Title: VIT_08s0040g02330, Elongation factor 1-alpha in Vitis vinifera [A5C4C2]

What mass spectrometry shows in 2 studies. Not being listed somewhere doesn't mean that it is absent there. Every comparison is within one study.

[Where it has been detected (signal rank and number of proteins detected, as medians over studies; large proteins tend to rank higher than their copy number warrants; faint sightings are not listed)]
- leaf petiole (Vitis vinifera with Grapevine red blotch virus) — #540 of 4000 (1 study)
- leaf petiole — #710 of 3900 (1 study)
- leaf (Vitis vinifera with Grapevine red blotch virus) — #770 of 3000 (1 study)
- leaf — #860 of 2900 (1 study)
- young leaf (Vitis vinifera with Grapevine red blotch virus) — #810 of 2400 (1 study)
- young leaf — #960 of 2400 (1 study)

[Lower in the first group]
- berry mesocarp of Niagara Rosada grapevine; post-veraison vs pre-veraison: 2.4x (n=3)
- berry mesocarp of Niagara Rosada grapevine; post-veraison vs veraison: 1.8x (n=3)